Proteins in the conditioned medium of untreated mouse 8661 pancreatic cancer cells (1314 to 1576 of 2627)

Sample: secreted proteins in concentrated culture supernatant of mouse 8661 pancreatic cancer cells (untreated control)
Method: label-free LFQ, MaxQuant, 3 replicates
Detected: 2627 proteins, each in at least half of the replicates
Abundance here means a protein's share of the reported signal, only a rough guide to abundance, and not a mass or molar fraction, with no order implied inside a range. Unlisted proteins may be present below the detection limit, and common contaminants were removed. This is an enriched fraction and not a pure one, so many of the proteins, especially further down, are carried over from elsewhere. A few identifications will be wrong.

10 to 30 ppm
gene	usual_location
1500011B03Rik	
Aamp	
Actr1a	cytoplasm and cytoskeleton
Add1	cytoplasm and cytoskeleton
Afdn	cell junction and adherens junction
Ahcyl2	cytoplasm and microsome
Akr1c19	
Akr7a2	mitochondrion and Golgi
Aldh1l1	cytoplasm and cytosol
Amdhd2	
Angptl8	secreted
Anxa11	cytoplasm and melanosome
Anxa6	cytoplasm and melanosome
Anxa8	
Ap1b1	cytoplasmic vesicle and clathrin-coated vesicle membrane
Ap2a1	cell membrane and membrane
Apoe	secreted and extracellular space
Arglu1	nucleus and chromosome
Arpp19	cytoplasm
Asah2	cell membrane and membrane raft
Atp1b1	cell membrane and apical cell membrane
Atp5f1a	mitochondrion and cell membrane
Atp5if1	mitochondrion
Avil	cytoplasm and cytoskeleton
B4galt4	Golgi and secreted
Bag2	
Baz2a	nucleus and nucleolus
Bphl	mitochondrion
Capns1	cytoplasm and cell membrane
Cavin2	cytoplasm and cytosol
Ccar1	cytoplasm and perinuclear region
Ccar2	nucleus and cytoplasm
Ccl2	secreted
Ccl20	secreted
Cdc5l	nucleus and cytoplasm
Ces2g	
Cgnl1	cell junction and tight junction
Chid1	secreted and lysosome
Chst12	Golgi
Cmbl	cytoplasm and cytosol
Col3a1	secreted and extracellular space
Cops5	cytoplasm and cytosol
Cpsf6	nucleus and nucleoplasm
Crkl	
Crtap	secreted and extracellular space
Ctps1	cytoplasm and cytosol
Cul3	nucleus and Golgi
Cxcl12	secreted
Cycs	mitochondrion
Cyfip1	cytoplasm and perinuclear region
Cyrib	membrane and mitochondrion
Czib	
Dcaf8	nucleus and cytoplasm
Dctn1	cytoplasm and cytoskeleton
Ddx39a	nucleus and cytoplasm
Dhfr	mitochondrion and cytoplasm
Dlk1	membrane and cytoplasm
Dlst	mitochondrion and nucleus
Dnaja2	membrane
Dpy30	nucleus and Golgi
Dsc2	cell membrane and cell junction
Efcab14	
Efcab3	
Ehd1	recycling endosome membrane and early endosome membrane
Eif2b4	cytoplasm and cytosol
Eif3j1/Eif3j2	cytoplasm
Eif3k	nucleus and cytoplasm
Eif4g1	cytoplasm and nucleus
Enoph1	cytoplasm and nucleus
Ero1a	endoplasmic reticulum and Golgi
Etfb	mitochondrion
Exosc8	cytoplasm and nucleus
Fabp5	cytoplasm and nucleus
Fah	
FAM120A	cytoplasm and cell membrane
Farsa	cytoplasm
Fhl2	cytoplasm and nucleus
Fjx1	secreted
Fkbp2	endoplasmic reticulum
Fzd2/Fzd7	membrane and cell membrane
Galnt3	Golgi
Gatd3	mitochondrion
Get3	cytoplasm and endoplasmic reticulum
Glt8d1	membrane
Gm8113	
Gmfb	
Gpd1	cytoplasm
Gpd1l	cytoplasm
Gps1	cytoplasm and nucleus
Grhpr	
Hadh	mitochondrion and nucleus
Hagh	mitochondrion and cytoplasm
Hdac2	nucleus and cytoplasm
Herc4	cytoplasm and cytosol
Hexim1	nucleus and cytoplasm
Hgs	cytoplasm and early endosome membrane
Hk2	mitochondrion and cytoplasm
Hmgn1	nucleus and cytoplasm
Hnrnpm	nucleus
Hsd17b10	mitochondrion
Hydin	cell projection and cilium
Idh3a	mitochondrion
Ifi27l2b	mitochondrion
Iqgap2	
Itpa	cytoplasm
Jpt1	nucleus and cytoplasm
Kif5b	cytoplasm and cytoskeleton
Kitlg	cell membrane and cytoplasm
Kpna3	cytoplasm and nucleus
L3hypdh	
Lamp1	lysosome and endosome membrane
Lamtor5	lysosome and cytoplasm
Lrrc47	
Lsm3	nucleus
Lsm4	nucleus
Luc7l3	nucleus
Lxn	cytoplasm
Ly96	secreted and extracellular space
Lypla2	cytoplasm
Man1b1	endoplasmic reticulum
Map2	cytoplasm and cytoskeleton
Marcksl1	cytoplasm and cytoskeleton
Mcm5	nucleus and chromosome
Mcpt2	
Mettl3	nucleus and cytoplasm
Mgat1	Golgi and cytoplasm
Mmp11	secreted and extracellular space
Mmp13	secreted and extracellular space
Mov10	cytoplasm and p-body
Mtdh	endoplasmic reticulum and nucleus
Myadm	membrane
Myg1	nucleus and nucleoplasm
Myof	cell membrane and nucleus
Naa15	cytoplasm and nucleus
Nagk	
Naprt	cytoplasm and cytosol
Nbea	membrane and endomembrane system
Nherf2	endomembrane system and nucleus
Nif3l1	cytoplasm and nucleus
Nit2	cytoplasm
Nolc1	nucleus and nucleolus
Nqo2	cytoplasm
Nr1h3	nucleus and cytoplasm
Nt5c2	cytoplasm and cytosol
Ntn1	secreted and cytoplasm
Nudcd2	chromosome and centromere
Osmr	membrane
Ostf1	cytoplasm
Oxr1	mitochondrion and nucleus
Oxsr1	cytoplasm
P4ha1	endoplasmic reticulum
Pabpn1	cytoplasm and nucleus
Pak2	cytoplasm and nucleus
Palmd	cytoplasm and cell projection
Parva	cell junction and focal adhesion
Pcbd2	
Pcdh17	
Pcdhb16	
Pcdhga3	
Pcdhgb1	
Pcm1	cytoplasm and cytoskeleton
Pcmt1	cytoplasm and cytosol
Pcyox1	lysosome
Pdcd5	
Pea15	cytoplasm
Peak1	cytoplasm and cytoskeleton
Pgp	
Pir	nucleus and cytoplasm
Pitpnb	Golgi and endoplasmic reticulum
Plaa	nucleus and cytoplasm
Plcb3	cytoplasm and membrane
Plpbp	
Plrg1	nucleus
Pmm2	cytoplasm
Ppa2	mitochondrion
Ppil1	nucleus
Ppm1g	nucleus and membrane
Ppm1l	membrane
Ppp1r14b	cytoplasm
Ppp1r2	
Ppp2cb	cytoplasm and nucleus
Ppp4r2	cytoplasm and cytoskeleton
Ppp5c	nucleus and cytoplasm
Ppp6r3	cytoplasm and nucleus
Prkar1a	cell membrane
Prpf4	nucleus
Prss35	secreted
Psmc1	cytoplasm and nucleus
Psph	cytoplasm and cytosol
Ptpn11	cytoplasm
Puf60	nucleus
Pura	nucleus
Q80UB0	secreted
QNG1	
Rab11fip1	recycling endosome and cytoplasmic vesicle
Rab14	recycling endosome and early endosome membrane
Rbbp9	
Rbp1	cytoplasm and lipid droplet
Rpl22	cytoplasm
Rpl36	cytoplasm and cytosol
Rpl38	cytoplasm
RTRAF	nucleus and cytoplasm
Samhd1	nucleus and chromosome
Sdha	mitochondrion
Sec31a	cytoplasm and cytoplasmic vesicle
Selenbp1/Selenbp2	nucleus and cytoplasm
Sema4d	cell membrane
Sema6b	cell membrane
Sephs1	cell membrane and nucleus
Sepsecs	cytoplasm
Septin8	cytoplasm and cytoskeleton
Sf3a2	nucleus
Sh3bgrl2	nucleus
Sh3pxd2b	cytoplasm and cell projection
Sltm	nucleus
Smc1a	nucleus and chromosome
Snrnp40	nucleus
Snrpb2	nucleus
Snrpf	cytoplasm and cytosol
Snx1	endosome membrane and Golgi
Snx12	membrane
Sord	mitochondrion and cell projection
Spint1	secreted and cytoplasm
Srm	
Srrm2	nucleus
Srsf10	nucleus
Srsf5	nucleus
St3gal2	Golgi and secreted
St8sia4	Golgi and secreted
Stk24	cytoplasm and nucleus
Strn3	cytoplasm and membrane
Sub1	nucleus
Supt16h	nucleus and chromosome
Tenm1	cell membrane and cytoplasm
Tfg	
Thumpd1	
Timm13	mitochondrion
Tiprl	cytoplasm
Tm4sf20	membrane and endoplasmic reticulum
Tmem59	late endosome membrane and lysosome
Tor4a	membrane
Tpbg	cell membrane
Tsnax	cytoplasm and perinuclear region
Ttc3	nucleus and cytoplasm
Ttn	cytoplasm and nucleus
Uap1	cytoplasm and cytosol
Uba6	
Ube2k	cytoplasm
Ube2z	cytoplasm and nucleus
Ubr4	cytoplasm and cytoskeleton
Ubxn1	cytoplasm
Ufc1	
Umps	
Usp9x	cytoplasm and cytosol
Vdac3	mitochondrion and membrane
Vill	
Vps26b	cytoplasm and membrane
Vsig1	membrane
Vwa5a	
Wdr5	nucleus
Wdr70	
Ybx3	cytoplasm and nucleus
Zyx	cytoplasm and cytoskeleton